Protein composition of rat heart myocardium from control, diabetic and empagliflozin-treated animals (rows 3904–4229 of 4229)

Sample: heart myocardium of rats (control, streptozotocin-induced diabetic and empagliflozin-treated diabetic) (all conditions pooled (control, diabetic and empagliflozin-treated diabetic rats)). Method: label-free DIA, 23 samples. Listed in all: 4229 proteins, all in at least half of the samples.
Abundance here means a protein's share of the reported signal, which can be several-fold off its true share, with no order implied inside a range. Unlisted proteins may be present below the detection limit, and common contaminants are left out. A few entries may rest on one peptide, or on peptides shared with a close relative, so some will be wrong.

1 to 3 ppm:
- A0A0G2K7N7
- A0A0G2K916
- Afg3l1 (AFG3 (ATPase family gene 3)-like 1)
- Agtpbp1 (Cytosolic carboxypeptidase 1)
- Alkbh6 (Probable RNA/DNA demethylase ALKBH6)
- Ankrd13a (Ankyrin repeat domain 13a)
- Arhgef7 (Rho guanine nucleotide exchange factor 7)
- Aspscr1 (ASPSCR1 tether for SLC2A4, UBX domain containing)
- Atg7 (Ubiquitin-like modifier-activating enzyme ATG7)
- Atp13a1 (Endoplasmic reticulum transmembrane helix translocase)
- Atp2b1 (Plasma membrane calcium-transporting ATPase 1)
- Atp5mc1 (ATP synthase F(0) complex subunit C1, mitochondrial)
- B2RYF6
- B2RYP8
- Bclaf1 (Mitochondrial fission regulator 2)
- Cdc16 (CDC16 cell division cycle 16 homolog (S. cerevisiae))
- Cdkn2c (Cyclin-dependent kinase 4 inhibitor C)
- Cep131 (Centrosomal protein 131)
- Chid1 (Chitinase domain-containing protein 1)
- Cndp1 (Beta-Ala-His dipeptidase)
- Commd4 (COMM domain containing 4)
- Copz2 (Coatomer subunit zeta)
- Cwf19l1 (CWF19-like protein 1)
- D3Z8W0
- D3Z9J8
- Dcbld2 (Discoidin, CUB and LCCL domain-containing protein 2)
- Ddi2 (DNA-damage inducible protein 2)
- Dmpk (non-specific serine/threonine protein kinase)
- Dok7 (Docking protein 7)
- Dph1 (2-(3-amino-3-carboxypropyl)histidine synthase subunit 1)
- Dym (Dymeclin)
- Eif2b2 (Translation initiation factor eIF2B subunit beta)
- Eif2s3y (Eukaryotic translation initiation factor 2 subunit 3, Y-linked)
- Elac2 (Zinc phosphodiesterase ELAC protein 2)
- Elp2 (Elongator complex protein 2)
- Exoc6 (Exocyst complex component 6)
- F1LZU7
- F1M1A6
- Fbxw17 (F-box and WD-40 domain protein 17)
- Fez2 (Fasciculation and elongation protein zeta-2)
- Fitm1 (Fat storage-inducing transmembrane protein 1)
- Fntb (Protein farnesyltransferase subunit beta)
- Frrs1 (Ferric-chelate reductase 1)
- Gas6 (Growth arrest-specific protein 6)
- Gosr1 (Golgi SNAP receptor complex member 1)
- Gpc6 (Glypican 6)
- Gramd2b (GRAM domain-containing protein 2B)
- Gucy1a1 (Guanylate cyclase soluble subunit alpha-1)
- Hdac1 (Histone deacetylase 1)
- Heatr3 (HEAT repeat-containing protein 3)
- Ireb2 (Iron-responsive element-binding protein 2)
- Jak1 (Tyrosine-protein kinase)
- Klhdc8b (Kelch domain-containing protein 8B)
- Lrrc8c (Volume-regulated anion channel subunit LRRC8C)
- Mapda (Similar to Adenosine deaminase CG11994-PA)
- Mark3 (MAP/microtubule affinity-regulating kinase 3)
- Mgam (Maltase-glucoamylase 2)
- Mlst8 (Target of rapamycin complex subunit LST8)
- Mnda (Interferon activated gene 204)
- Myof (Myoferlin)
- Naa30 (N-alpha-acetyltransferase 30)
- Nfkb1 (Nuclear factor NF-kappa-B p105 subunit)
- Npl (N-acetylneuraminate lyase)
- Nptn (Neuroplastin)
- Nudcd1 (NudC domain-containing protein 1)
- Nup133 (Nuclear pore complex protein Nup133)
- P33monox (Putative monooxygenase p33MONOX)
- Papss2 (3'-phosphoadenosine 5'-phosphosulfate synthase 2)
- Pcnt (Pericentrin)
- Pigt (Phosphatidylinositol glycan anchor biosynthesis, class T)
- Pik3c3 (Phosphatidylinositol 3-kinase catalytic subunit type 3)
- Pin4 (Peptidyl-prolyl cis-trans isomerase)
- Pofut2 (GDP-fucose protein O-fucosyltransferase 2)
- Prorp (Mitochondrial ribonuclease P catalytic subunit)
- Prpf4 (U4/U6 small nuclear ribonucleoprotein Prp4)
- Prss23 (Serine protease 23)
- Ptar1 (Protein prenyltransferase alpha subunit repeat containing 1)
- Ptpn12 (Tyrosine-protein phosphatase non-receptor type 12)
- Ptpn6 (Tyrosine-protein phosphatase non-receptor type 6)
- Rai14 (Ankycorbin)
- Retreg3 (Fam134c protein)
- Rhag (Ammonium transporter Rh type A)
- Rmc1 (Regulator of MON1-CCZ1 complex)
- Rnf31 (RBR-type E3 ubiquitin transferase)
- Rps6kb1 (Ribosomal protein S6 kinase beta-1)
- Sacs (Sacsin)
- Sae1 (SUMO-activating enzyme subunit 1)
- Sec24a (SEC24 homolog A, COPII coat complex component)
- Sfr1 (Swi5-dependent recombination DNA repair protein 1 homolog)
- Slc27a4 (Arachidonate--CoA ligase)
- Slc44a1 (Choline transporter-like protein 1)
- Smarca1 (SWI/SNF related, matrix associated, actin dependent regulator of chromatin, subfamily a, member 1)
- Snx8 (Sorting nexin-8)
- Son (SON DNA and RNA binding protein)
- Spg21 (Maspardin)
- Stard5 (StAR-related lipid transfer protein 5)
- Stard7 (Phosphatidylcholine transfer protein)
- Stau2 (Double-stranded RNA-binding protein Staufen homolog 2)
- Tnik (non-specific serine/threonine protein kinase)
- Tnpo3 (Transportin 3)
- Trappc13 (Trafficking protein particle complex subunit 13)
- Trim3 (Tripartite motif-containing protein 3)
- Tsen34 (tRNA-splicing endonuclease subunit Sen34)
- Txndc15 (Thioredoxin domain-containing protein 15)
- Ube2f (NEDD8-conjugating enzyme UBE2F)
- Vldlr (Very low-density lipoprotein receptor)
- Wdr7 (WD repeat-containing protein 7)
- Wsb2 (WD repeat and SOCS box-containing protein 2)
- Xpo5 (Exportin-5)
- Zranb2 (Zinc finger Ran-binding domain-containing protein 2)

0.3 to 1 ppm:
- A0A0G2JZL1
- A0A0G2K0Y6
- Abhd1 (Protein ABHD1)
- Abhd18 (Protein ABHD18)
- Abi3bp (ABI family member 3 binding protein)
- Acap2 (Arf-GAP with coiled-coil, ANK repeat and PH domain-containing protein 2)
- Adh7 (All-trans-retinol dehydrogenase [NAD(+)] ADH7)
- Afap1l1 (Actin filament-associated protein 1-like 1)
- Agpat2 (1-acyl-sn-glycerol-3-phosphate acyltransferase)
- Akap7 (A-kinase anchor protein 7 isoforms delta and gamma)
- Akr1e2 (1,5-anhydro-D-fructose reductase)
- Aldob (Fructose-bisphosphate aldolase B)
- Alg3 (Dol-P-Man:Man(5)GlcNAc(2)-PP-Dol alpha-1,3-mannosyltransferase)
- Alkbh7 (Alpha-ketoglutarate-dependent dioxygenase alkB homolog 7, mitochondrial)
- App (Amyloid-beta precursor protein)
- Arfrp1 (ADP-ribosylation factor-related protein 1)
- Arhgap44 (Rho GTPase-activating protein 44)
- Armc6 (Armadillo repeat containing 6)
- Atg13 (Autophagy-related protein 13)
- Atp8a1 (Phospholipid-transporting ATPase)
- B2RYN3
- B2RZA5
- Baiap2 (BAR/IMD domain-containing adapter protein 2)
- Bcas2 (Pre-mRNA-splicing factor SPF27)
- Bccip (BRCA2 and CDKN1A interacting protein)
- Bcl2l1 (Bcl-2-like protein 1)
- Bet1 (BET1 homolog)
- Bloc1s5 (Biogenesis of lysosome-related organelles complex 1 subunit 5)
- Caskin2 (Caskin-2)
- Casp6 (Caspase-6)
- Ccdc86 (Coiled-coil domain-containing protein 86)
- Cd55 (Decay accelarating factor 1, isoform CRA_c)
- Cdc42se1 (CDC42 small effector protein 1)
- Cdk19 (cyclin-dependent kinase)
- Ces2b (Carboxylic ester hydrolase)
- Cggbp1 (CGG triplet repeat binding protein 1)
- Cnot10 (CCR4-NOT transcription complex subunit 10)
- Cntfr (Ciliary neurotrophic factor receptor subunit alpha)
- Cog3 (Conserved oligomeric Golgi complex subunit 3)
- Creg1 (Cellular repressor of E1A-stimulated genes 1)
- Crybb1 (Beta-crystallin B1)
- Ctps2 (CTP synthase 2)
- Ctsz (Cathepsin Z)
- Cyp2t1 (unspecific monooxygenase)
- Cyp4f5 (Cytochrome P450 4F5)
- D3Z981
- D3ZB14
- D3ZZW1
- D4A3H6
- Dapk3 (Death-associated protein kinase 3)
- Ddc (Aromatic-L-amino-acid decarboxylase)
- Dennd4b (DENN domain containing 4B)
- Deptor (DEP domain containing MTOR-interacting protein)
- Dhrs1 (Dehydrogenase/reductase SDR family member 1)
- Dhx16 (Pre-mRNA-splicing factor ATP-dependent RNA helicase DHX16)
- Dhx32 (Putative pre-mRNA-splicing factor ATP-dependent RNA helicase DHX32)
- Dnajc4 (DnaJ heat shock protein family (Hsp40) member C4)
- Dop1b (DOP1 leucine zipper like protein B)
- Ece1 (Endothelin-converting enzyme 1)
- Eps8 (Epidermal growth factor receptor kinase substrate 8)
- F1LTG2
- F1M5X2
- F1M654
- Filip1l (Filamin A interacting protein 1-like)
- Fstl1 (Follistatin-related protein 1)
- Gbp5 (Guanylate binding protein 5)
- Golga1 (Golgin subfamily A member 1)
- Golga3 (Golgin A3)
- Golim4 (Golgi integral membrane protein 4)
- Grb10 (Growth factor receptor-bound protein 10)
- H1f10 (H1.10 linker histone)
- Hmcn1 (Hemicentin 1)
- Hspa14 (Heat shock 70 kDa protein 14)
- Htt (Huntingtin)
- Ifit3 (Interferon-induced protein with tetratricopeptide repeats 3)
- Ifrd2 (Interferon-related developmental regulator 2)
- Igsf3 (Immunoglobulin superfamily member 3)
- Ints3 (Integrator complex subunit 3)
- Irak1 (Interleukin-1 receptor-associated kinase 1)
- Jcad (Junctional cadherin 5 associated)
- Kifbp (KIF-binding protein)
- Kpna5 (Importin subunit alpha-6)
- Letmd1 (LETM1 domain containing 1)
- Lmod3 (Leiomodin-3)
- Lrch3 (Leucine rich repeats and calponin homology domain containing 3)
- Lrrfip2 (Leucine-rich repeat flightless-interacting protein 2)
- Ltn1 (E3 ubiquitin-protein ligase listerin)
- Lztfl1 (Leucine zipper transcription factor-like protein 1)
- Map3k7 (Mitogen-activated protein kinase kinase kinase 7)
- Mcc (MCC regulator of WNT signaling pathway)
- Me2 (Malic enzyme)
- Mical1 ([F-actin]-monooxygenase MICAL1)
- Mindy2 (Ubiquitin carboxyl-terminal hydrolase)
- Mknk1 (MAP kinase-interacting serine/threonine-protein kinase 1)
- Mre11 (Double-strand break repair protein MRE11)
- Mt-nd4l (NADH-ubiquinone oxidoreductase chain 4L)
- Mta1 (Metastasis-associated protein MTA1)
- Mtg2 (Mitochondrial ribosome-associated GTPase 2)
- Myo6 (Unconventional myosin-VI)
- Ndc1 (Nucleoporin NDC1)
- Neu3 (Sialidase-3)
- Nr3c1 (Glucocorticoid receptor)
- Ntn1 (Netrin-1)
- Nudt12 (NAD-capped RNA hydrolase NUDT12)
- Nup210 (Nuclear pore membrane glycoprotein 210)
- Nup42 (Nucleoporin NUP42)
- Ociad2 (OCIA domain containing 2)
- Papola (Poly(A) polymerase)
- Pdcl (Phosducin-like protein)
- Pex11b (Peroxisomal biogenesis factor 11 beta)
- Pex13 (Peroxisomal membrane protein PEX13)
- Phaf1 (Phagosome assembly factor 1)
- Phax (Phosphorylated adapter RNA export protein)
- Pik3ap1 (Phosphoinositide 3-kinase adapter protein 1)
- Plxnb1 (Plexin-B1)
- Pnn (Pinin)
- Ppig (Peptidyl-prolyl cis-trans isomerase G)
- Ppil3 (Peptidyl-prolyl cis-trans isomerase-like 3)
- Ppp4r1 (Serine/threonine-protein phosphatase 4 regulatory subunit 1)
- Prmt3 (Protein arginine N-methyltransferase 3)
- Prpf6 (Pre-mRNA-processing factor 6)
- Pygl (Glycogen phosphorylase, liver form)
- Q2M2S1
- Q5U2Z4
- Rabep1 (Rab GTPase-binding effector protein 1)
- Rabgap1l (RAB GTPase activating protein 1-like)
- Ralgapb (Ral GTPase-activating protein subunit beta)
- Ranbp10 (RAN binding protein 10)
- Rapgef3 (Rap guanine nucleotide exchange factor 3)
- Rasa3 (Ras GTPase-activating protein 3)
- Rasal2 (RAS protein activator like 2)
- Rbm14 (RNA-binding protein 14)
- Retreg1 (Reticulophagy regulator 1)
- Ric8a (Chaperone Ric-8A)
- Rsl1d1 (Ribosomal L1 domain-containing protein 1)
- Rusf1 (RUS family member 1)
- Sbf2 (SET binding factor 2)
- Sec31b (SEC31 homolog B, COPII coat complex component)
- Sema3c (Semaphorin-3C)
- Septin10 (Septin-10)
- Sharpin (Sharpin)
- Sike1 (Suppressor of IKBKE 1)
- Slc20a2 (Sodium-dependent phosphate transporter 2)
- Slc25a26 (Mitochondrial S-adenosylmethionine carrier protein)
- Slc9a1 (Sodium/hydrogen exchanger 1)
- Smarca4 (Smarca4 protein)
- Smndc1 (Survival of motor neuron-related-splicing factor 30)
- Smpd4 (Sphingomyelin phosphodiesterase 4)
- Snap29 (Synaptosomal-associated protein 29)
- Spart (Spartin)
- Stam2 (Signal transducing adapter molecule 2)
- Supt5h (Transcription elongation factor SPT5)
- Tarbp2 (RISC-loading complex subunit TARBP2)
- Tcof1 (Treacle ribosome biogenesis factor 1)
- Tead1 (TEA domain transcription factor 1)
- Tfb1m (Dimethyladenosine transferase 1, mitochondrial)
- Thbs4 (Thrombospondin-4)
- Tmem214 (Transmembrane protein 214)
- Tnpo2 (Transportin 2)
- Top3b (DNA topoisomerase)
- Tp53rkb (non-specific serine/threonine protein kinase)
- Tpcn1 (Two pore calcium channel protein 1)
- Tradd (Tumor necrosis factor receptor type 1-associated DEATH domain protein)
- Trafd1 (TRAF-type zinc finger domain-containing protein 1)
- Trex1 (exodeoxyribonuclease III)
- Trim7 (RING-type E3 ubiquitin transferase)
- Trip6 (Thyroid hormone receptor interactor 6)
- Tsnax (Translin-associated protein X)
- Tspan14 (Tetraspanin)
- Ubr2 (E3 ubiquitin-protein ligase)
- Uckl1 (Uridine-cytidine kinase)
- Ulk3 (Serine/threonine-protein kinase ULK3)
- Unc45a (Protein unc-45 homolog A)
- Urgcp (Upregulator of cell proliferation)
- Use1 (Vesicle transport protein USE1)
- Vps51 (Vacuolar protein sorting-associated protein 51 homolog)
- Wbp11 (WW domain-binding protein 11)
- Wdfy3 (WD repeat and FYVE domain-containing protein 3)
- Wdr47 (WD repeat domain 47)
- Wdr59 (WD repeat domain 59)
- Xrcc1 (DNA repair protein XRCC1)
- Xrcc5 (X-ray repair cross-complementing protein 5)
- Xrn1 (5'-3' exoribonuclease 1)
- Yod1 (Ubiquitin thioesterase OTU1)
- Zbtb20 (Zinc finger and BTB domain containing 20)
- Zdhhc5 (Palmitoyltransferase ZDHHC5)
- Zfp326 (DBIRD complex subunit ZNF326)
- Zfp512 (Zinc finger protein 512)
- Zfr (Zinc finger RNA-binding protein)
- Zw10 (Centromere/kinetochore protein zw10 homolog)
- Zyg11b (Zyg-11 family member B, cell cycle regulator)

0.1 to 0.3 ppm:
- Cript (Cysteine-rich PDZ-binding protein)
- Dus3l (tRNA-dihydrouridine(47) synthase [NAD(P)(+)]-like)
- Hdgfl2 (Hepatoma-derived growth factor-related protein 2)
- Kdsr (3-ketodihydrosphingosine reductase)
- M0RAB8
- Mink1 (non-specific serine/threonine protein kinase)
- Mtrf1 (Mitochondrial translation release factor 1)
- Pdgfrb (Platelet-derived growth factor receptor beta)
- Pla2g2a (Phospholipase A2, membrane associated)
- Prelid3b (PRELI domain containing protein 3B)
- Rgcc (Regulator of cell cycle RGCC)
- Rhoq (Rho-related GTP-binding protein RhoQ)
- Rpap1 (RNA polymerase II-associated protein 1)
- Sash1 (SAM and SH3 domain containing 1)
- Smcr8 (SMCR8-C9orf72 complex subunit)
- Tgfbr2 (TGF-beta receptor type-2)
- Tmcc3 (Transmembrane and coiled-coil domain family 3)
- Tmem41b (Transmembrane protein 41B)
- Tspan13 (Tetraspanin-13)
- Zc3h18 (Zinc finger CCCH domain-containing protein 18)
- Znf22 (Zinc finger protein 22)
- Znf830 (Zinc finger protein 830)

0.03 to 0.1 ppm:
- Dnmbp (Dynamin-binding protein)
- Tbc1d7 (TBC1 domain family member 7)
- Trim65 (E3 ubiquitin-protein ligase TRIM65)